## Fibrinopeptide B (1-13)

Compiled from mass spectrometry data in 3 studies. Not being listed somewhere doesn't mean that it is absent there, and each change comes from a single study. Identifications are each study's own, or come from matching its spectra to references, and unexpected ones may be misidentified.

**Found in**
• blood plasma (Homo sapiens)	2 studies
• blood serum (Homo sapiens)	1 study
• blood serum (Homo sapiens with Plasmodium falciparum)	1 study